Title: ENGASE Cytosolic endo-beta-N-acetylglucosaminidase, Homo sapiens

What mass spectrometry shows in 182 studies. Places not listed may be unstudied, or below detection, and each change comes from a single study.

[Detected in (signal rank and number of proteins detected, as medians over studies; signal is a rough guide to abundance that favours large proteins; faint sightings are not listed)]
  hair shaft [rank 230 of 440 (2 studies, 220 to 240)]
  D283 Med cells [rank 1300 of 9600 (1 study)]
  cardiac organoids [rank 1500 of 6600 (1 study)]
  SW1463 cells [rank 1700 of 8600 (1 study)]
  LS180 cells [rank 2200 of 11000 (1 study)]
  patient-derived tumoroids [rank 1800 of 6600 (1 study)]
  naive T cells [rank 1800 of 5400 (1 study)]
  right atrial appendage [rank 1600 of 3900 (1 study)]
  medulloblastoma tumor [rank 2300 of 8300 (1 study)]
  colon mucosa [rank 2000 of 4900 (1 study)]
  cerebral organoids [rank 2500 of 6900 (2 studies, 1500 to 3500)]
  soleus muscle [rank 2400 of 5800 (1 study)]
  memory T cells [rank 2500 of 5500 (1 study)]
  SK-BR-3 cells [rank 2600 of 5600 (1 study)]
  iPSC-derived neural cells [rank 3200 of 8300 (1 study)]
  CD4+ T cells [rank 3100 of 7700 (1 study)]
  skin tumor [rank 2900 of 6500 (1 study)]
  Jurkat cells [rank 3200 of 7700 (3 studies, 2900 to 6200)]
  mammary xenograft tumor (Homo sapiens with Mus musculus) [rank 3300 of 8100 (1 study)]
  brain [rank 3000 of 6300 (1 study)]
  choroid plexus organoids [rank 3000 of 6300 (1 study)]
  SaOS-2 cells [rank 2700 of 5400 (2 studies, 1600 to 3900)]
  medulloblastoma [rank 3400 of 7700 (2 studies, 2300 to 4400)]
  breast tumor [rank 3200 of 6700 (1 study)]
  colorectal adenoma [rank 3100 of 6300 (2 studies, 3000 to 3200)]
  skull [rank 2600 of 4200 (2 studies, 2300 to 2900)]
  A-498 cells [rank 3400 of 7400 (1 study)]
  leukemic stem/progenitor cells [rank 3500 of 7800 (1 study)]
  cervical squamous cell carcinoma cells [rank 3200 of 6300 (1 study)]
  VCaP cells [rank 3500 of 7100 (1 study)]
  iPSC-derived neuronal cells [rank 3600 of 7600 (1 study)]
  peripheral blood mononuclear cells [rank 3200 of 5900 (3 studies, 1100 to 3300)]
  MDA-MB-231-LM2 cells [rank 3100 of 5600 (1 study)]
  mobilized peripheral blood CD34+ cells [rank 3800 of 8300 (1 study)]
  LNCaP cells [rank 3400 of 6400 (2 studies, 2600 to 4200)]
  HCCLM3 cells [rank 3200 of 5800 (1 study)]
  CD4+CCR6+ T cells [rank 3000 of 5000 (1 study)]
  cortical organoids [rank 3200 of 5500 (2 studies, 2500 to 3900)]
  Merkel cell carcinoma xenograft tumor (Homo sapiens with Mus musculus) [rank 4400 of 11000 (1 study)]
  liver [rank 3200 of 5300 (4 studies, 2200 to 3700)]
  MEG-01 cells [rank 3700 of 7400 (1 study)]
  MCF10A cells [rank 3300 of 5600 (1 study)]
  Burkitt lymphoma tumor [rank 3000 of 4900 (1 study)]
  brain organoids (Homo sapiens with Oropouche virus) [rank 3200 of 5200 (1 study)]
  Kasumi-1 cells [rank 2900 of 4200 (1 study)]
  BT-474 cells [rank 3300 of 5600 (1 study)]
  colorectal cancer organoids [rank 3500 of 6300 (2 studies, 3500 to 3600)]
  PC-3 cells [rank 4000 of 8300 (2 studies, 3500 to 4600)]
  pelvis bone marrow [rank 3300 of 5500 (1 study)]
  induced neurons [rank 4000 of 8100 (2 studies, 3500 to 4600)]
  LS1034 cells [rank 4000 of 7900 (1 study)]
  liver metastasis [rank 3800 of 7000 (1 study)]
  iPSC-derived neurons [rank 4100 of 8100 (3 studies, 3000 to 4300)]
  SUM159PT cells [rank 3500 of 6000 (2 studies, 3200 to 3800)]
  TEX cells [rank 3800 of 6800 (1 study)]
  lung [rank 4600 of 9800 (2 studies, 3600 to 5500)]
  jejunal enterocytes [rank 3600 of 6200 (1 study)]
  mesenchymal stem cells [rank 3800 of 6800 (1 study)]
  T47D cells [rank 3500 of 5600 (1 study)]
  Flp-In T-REx 293 cells [rank 4200 of 8300 (1 study)]
  adrenal gland [rank 3900 of 6900 (2 studies, 3600 to 4300)]
  HCT116 cells [rank 4300 of 8000 (4 studies, 3900 to 5700)]
  1321N1 cells [rank 5000 of 11000 (1 study)]
  HEK293T cells [rank 4400 of 8100 (7 studies, 2500 to 6100)]
  pancreas [rank 3900 of 6200 (1 study)]
  cultured breast cell line [rank 4100 of 6900 (1 study)]
  peripheral blood leukemia cells [rank 3700 of 5800 (1 study)]
  vertebra bone marrow [rank 3600 of 5400 (1 study)]
  AML cells [rank 4000 of 6300 (2 studies, 3900 to 4000)]
  22Rv1 cells [rank 4300 of 7300 (1 study)]
  Mono-Mac-6 cells [rank 3900 of 6000 (1 study)]
  Hs 578T cells [rank 3700 of 5500 (1 study)]
  GAMG cells [rank 4100 of 6600 (1 study)]
  colorectal tumor [rank 4600 of 8000 (2 studies, 2900 to 6200)]
  PSN1 cells [rank 4800 of 8900 (1 study)]
  trophectoderm-like cells [rank 4800 of 8600 (1 study)]
  HAP1 cells [rank 4900 of 9000 (2 studies, 4100 to 5700)]
  KCNR cells [rank 4800 of 8700 (1 study)]
  OCI-AML3 cells [rank 4000 of 6000 (1 study)]
  HMC3 cells [rank 4700 of 8200 (1 study)]
  jejunal mucosa [rank 4200 of 6400 (1 study)]
  HepG2 cells [rank 4400 of 7000 (2 studies, 3800 to 5000)]
  SK-MEL-28 cells [rank 5500 of 11000 (1 study)]
  MCF-7 cells [rank 4600 of 7600 (5 studies, 3200 to 5200)]
  SW480 cells [rank 4500 of 7200 (2 studies, 3700 to 5300)]
  U2OS cells [rank 4600 of 7600 (2 studies, 3900 to 5400)]
  articular chondrocytes [rank 4500 of 7200 (1 study)]
  MDA-MB-468 cells [rank 4400 of 6700 (3 studies, 3000 to 6000)]
  iPSC-derived retinal pigment epithelium [rank 4700 of 7600 (1 study)]
  iPSC-derived microglia [rank 4500 of 6700 (2 studies, 4200 to 4700)]
  Ishikawa cells [rank 4500 of 6800 (1 study)]
  colon organoids [rank 4700 of 7500 (1 study)]
  HMy2.C1R cells [rank 4800 of 7700 (1 study)]
  HEK293 cells [rank 4800 of 7700 (11 studies, middle half 3500 to 5300)]
  melanoma cells [rank 4800 of 7400 (1 study)]
  Huh7 cells [rank 4700 of 7200 (1 study)]
  A549 cells (Homo sapiens with Influenza A virus) [rank 5200 of 8800 (2 studies, 4600 to 5800)]
  kidney [rank 4500 of 6400 (1 study)]
  pericytes [rank 4500 of 6500 (1 study)]
  MAST109 cells [rank 5200 of 8700 (1 study)]
  jejunal enteroids [rank 4600 of 6700 (1 study)]
  SH-SY5Y cells [rank 5400 of 9400 (4 studies, 4900 to 6500)]
  TIG-3 cells [rank 4600 of 6700 (1 study)]
  T-REx-293 cells [rank 5300 of 8900 (1 study)]
  293T cells (Homo sapiens with Severe acute respiratory syndrome coronavirus 2) [rank 4900 of 7600 (1 study)]
  A549 cells [rank 5000 of 7900 (5 studies, 4100 to 5700)]
  MD55A3 cells [rank 5000 of 7700 (1 study)]
  293T cells [rank 5000 of 7600 (1 study)]
  Mast97 cells [rank 5300 of 8700 (1 study)]
  ARPE-19 cells [rank 5300 of 8300 (1 study)]
  HT-1080 cells [rank 5400 of 8900 (1 study)]
  WM239A cells [rank 4900 of 7100 (1 study)]
  prostate cancer cells [rank 5700 of 9600 (1 study)]
  A2780 cells [rank 5000 of 7300 (1 study)]
  ovarian tumor [rank 5000 of 7300 (1 study)]
  NCI-H929 cells [rank 5400 of 8500 (1 study)]
  MIA PaCa-2 cells [rank 5200 of 7800 (2 studies, 4800 to 5600)]
  cultured cancer cells [rank 5400 of 8300 (1 study)]
  SW620 cells [rank 5200 of 7900 (1 study)]
  K562 cells [rank 5200 of 7700 (5 studies, 3000 to 5400)]
  NB1 cells [rank 5400 of 8300 (2 studies, 4200 to 6600)]
  OPM-2 cells [rank 5400 of 8100 (1 study)]
  iPSC-derived dopaminergic neurons [rank 5600 of 8800 (1 study)]
  lung endothelial cells [rank 5700 of 8500 (1 study)]
  SNU-C5 cells (Homo sapiens with Escherichia coli) [rank 5900 of 9100 (1 study)]
  SNU-C5 cells [rank 5500 of 8000 (1 study)]
  cardiac endothelial cells [rank 5700 of 8400 (1 study)]
  embryonic stem cells [rank 5700 of 8400 (2 studies, 5000 to 6400)]
  NALM-6 cells [rank 5600 of 8100 (1 study)]
  induced pluripotent stem cells [rank 5900 of 8800 (2 studies, 5300 to 6400)]
  HEK293 Flp-In cells [rank 5900 of 8400 (1 study)]
  iPSC-derived macrophages [rank 6300 of 9100 (1 study)]
  iPSC-derived cardiomyocytes [rank 7300 of 11000 (1 study)]

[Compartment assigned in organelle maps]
  nucleus (UniProt gives cytoplasm and cytosol) [U2OS cells, NCI-H1568 cells, NCI-H1975 cells, NCI-H2009 cells, NCI-H727 cells, Flp-In 293 cells]

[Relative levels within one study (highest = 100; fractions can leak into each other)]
  thyroid cancer cells 100, pleura cancer cell lines 92, kidney cancer cell lines 81, large intestine cancer cell lines 78, down to bone cancer cell lines 36
  SK-BR-3 cells 100, HCC1569 cells 36, LCC2 cells 35, HCC1937 cells 34, down to BT-549 cells 23
  MDA-MB-157 cells 100, SUM149PT cells 88, HCC1419 cells 73, MCF7 cells 54, down to HCC1143 cells 46
  Kasumi-10 cells 100, TMD5 cells 92, ALL-PO cells 86, MOLT-13 cells 86, down to PF-382 cells 28
  skull 100, pelvis 84, vertebra 43
  fractions of neural stem cells: nucleus 100, whole 41, cytosol 22

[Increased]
  colorectal cancer tumor vs adjacent normal tissue, in colon tissue from colorectal cancer patients: 1.7-fold (n=45)
  14 days of differentiation (PBS) vs undifferentiated, in human neural stem cells differentiated in culture for 14 days vs human neural stem cells in culture: 1.5-fold (n=3)
  auxin-induced UPF1 depletion (12 h) vs DMSO, in human HCT116 cells with auxin-inducible degron-tagged UPF1: 1.9-fold (n=3)
  auxin-induced UPF1 depletion (15 h) vs DMSO, in human HCT116 cells with auxin-inducible degron-tagged UPF1: 2.2-fold (n=5)
  auxin-induced UPF1 depletion (18 h) vs DMSO, in human HCT116 cells with auxin-inducible degron-tagged UPF1: 2-fold (n=5)
  auxin-induced UPF1 depletion (24 h) vs DMSO, in human HCT116 cells with auxin-inducible degron-tagged UPF1: 2.5-fold (n=4)
  hypoxia (1% O2, 1 week) vs normoxia (21% O2), in human HEK293 wild-type cells: 1.5-fold (n=3)
  Ngn2-induced neurons (18 days) vs hiPSCs, in human hiPSC-derived Ngn2-induced neurons vs human hiPSCs: 9.2-fold (n=2)
  day 4 vs day 0 of neuronal differentiation, in H9 human embryonic stem cells differentiating into induced neurons by NGN2 induction: 1.8-fold (n=2)
  day 6 vs day 0 of neuronal differentiation, in H9 human embryonic stem cells differentiating into induced neurons by NGN2 induction: 2.3-fold (n=2)
  day 8 vs day 0 of neuronal differentiation, in H9 human embryonic stem cells differentiating into induced neurons by NGN2 induction: 3.2-fold (n=2)
  day 10 vs day 0 of neuronal differentiation, in H9 human embryonic stem cells differentiating into induced neurons by NGN2 induction: 3.4-fold (n=2)
  day 12 vs day 0 of neuronal differentiation, in H9 human embryonic stem cells differentiating into induced neurons by NGN2 induction: 3.7-fold (n=2)
  day 3 of neuronal differentiation vs undifferentiated iPSCs, in human KOLF2.1J iPSCs differentiated into neurons in culture: 1.9-fold (n=5)
  day 7 of neuronal differentiation vs undifferentiated iPSCs, in human KOLF2.1J iPSCs differentiated into neurons in culture: 2.3-fold (n=5)
  day 10 of neuronal differentiation vs undifferentiated iPSCs, in human KOLF2.1J iPSCs differentiated into neurons in culture: 3.4-fold (n=5)
  day 14 of neuronal differentiation vs undifferentiated iPSCs, in human KOLF2.1J iPSCs differentiated into neurons in culture: 3.5-fold (n=5); this study has 2 more such comparisons
  differentiation day 2 (48 h) vs proliferating myoblasts (day -1), in immortalized human KM155C25 skeletal muscle satellite cells: 1.4-fold (n=3)
  differentiation day 3 (72 h) vs proliferating myoblasts (day -1), in immortalized human KM155C25 skeletal muscle satellite cells: 1.4-fold (n=3)
  hepatocellular carcinoma tumor vs adjacent non-tumor tissue, in liver tissue from patients with hepatocellular carcinoma: 1.7-fold (n=124)
  LNCaP prostate cancer cells vs benign RWPE-1 cells, both in MEM, in human LNCaP prostate cancer cells vs human RWPE-1 benign prostate epithelial cells: 1.7-fold (n=3)
  STARD7 shRNA knockdown vs control shRNA, in human MCF7 breast cancer cells: 2.7-fold (n=3)
  hydroxychloroquine vs water control, in human MIA PaCa-2 pancreatic cancer cells: quantified only in HCQ (n=3)
  crenolanib plus HPI-1 combination vs DMSO control, in human MOLM-14 acute myeloid leukemia cells: 1.3-fold (n=3)
  ALKAL2 with lorlatinib vs ALKAL2 alone, 24 h, in human NB1 neuroblastoma cells: 1.3-fold (n=2)
  day 8 vs day 0 of neuronal induction, 2D culture, in human ReNcell neural stem cells differentiated into neurons: 1.5-fold (n=2)
  day 18 vs day 0 of neuronal induction, 2D culture, in human ReNcell neural stem cells differentiated into neurons: 1.5-fold (n=2)
  temozolomide for 6 days vs untreated, in human U251 glioblastoma cells under continuous temozolomide treatment: 2.1-fold (n=5)
  temozolomide for 10 days vs untreated, in human U251 glioblastoma cells under continuous temozolomide treatment: 2-fold (n=5)
  TA shRNA knockdown vs no knockdown, both with doxycycline for 9 days, in human WaGa Merkel cell carcinoma cells: 2.7-fold (n=3)
  TA shRNA knockdown vs wild type (10 days), in human WaGa Merkel cell carcinoma cells: 3-fold (n=3)

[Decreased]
  EBV infection (2 days) vs uninfected, in primary B cells isolated from human peripheral blood and cultured: 1.8-fold (n=3)
  EBV infection (4 days) vs uninfected, in primary B cells isolated from human peripheral blood and cultured: 3-fold (n=3)
  EBV infection (7 days) vs uninfected, in primary B cells isolated from human peripheral blood and cultured: 4.1-fold (n=3)
  EBV infection (14 days) vs uninfected, in primary B cells isolated from human peripheral blood and cultured: 4.7-fold (n=3)
  EBV infection (28 days) vs uninfected, in primary B cells isolated from human peripheral blood and cultured: 4.4-fold (n=3)
  3D bioreactor vs 2D plate culture, exomeres, in conditioned medium of human DiFi colorectal cancer cells: 8.4-fold (n=3)
  3D bioreactor vs 2D plate culture, supermeres, in conditioned medium of human DiFi colorectal cancer cells: quantified only in Supermere 2D (n=3)
  MG132 vs DMSO in cysteine-free medium, in human HEK293T cells: 2.4-fold (n=4)
  14 days on 2D polystyrene vs day 0, in CD34-positive hematopoietic stem cells from mobilized peripheral blood of healthy donors, expanded in vitro: 3.2-fold (n=4)
  14 days on 3D PDMS scaffolds vs day 0, in CD34-positive hematopoietic stem cells from mobilized peripheral blood of healthy donors, expanded in vitro: 3.2-fold (n=4)
  DMAG-17 (3 days) vs untreated, in proliferative early-passage human IMR90 lung fibroblasts: 1.9-fold (n=3)
  ATG12 knockout vs wild type, in day-12 induced neurons derived from human H9 embryonic stem cells: 1.7-fold (n=3)
  CDS2 knockout vs control sgRNA, in human K562 leukemia cells: 1.5-fold (n=4)
  lymphocyte-rich hepatocellular carcinoma vs adjacent normal tissue, in formalin-fixed paraffin-embedded liver tissue from patients with hepatocellular carcinoma: 2.2-fold (n=13)
  10 µM TBBPA vs DMSO (4 days), in in vitro differentiated human SGBS adipocytes: 1.9-fold (n=4)
  10 µM TBBPA vs DMSO (8 days), in in vitro differentiated human SGBS adipocytes: 1.9-fold (n=4)

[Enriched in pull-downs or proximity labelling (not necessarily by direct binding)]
  nucleosome pull-down vs empty beads, in streptavidin-bead pull-downs from human HEK293T cell lysate: quantified only in nucleosome (n=3)

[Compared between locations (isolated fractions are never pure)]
  nuclear fraction vs cytoplasmic fraction, in Homo sapiens HEK293F cells: 3.7-fold higher (n=4)
  nucleus vs whole cell input, in human neural stem cells: 2.4-fold higher (n=4)
  nucleus vs cytosol, in human neural stem cells: 4.5-fold higher (n=4)
  skull vs vertebra, in Homo sapiens: 2.2-fold higher (n=15)

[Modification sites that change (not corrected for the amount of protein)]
  S66 phosphorylation (Q8NFI3): 10% serum (10 min) vs untreated, in human MIA PaCa-2 cells: 2.9-fold higher (n=4)
  S66 phosphorylation (Q8NFI3): kinase-dead DYRK1A(K188R)-SFB vs wild-type DYRK1A-SFB overexpression, in human RPE-1 retinal pigment epithelial cells: 1.6-fold lower (n=4)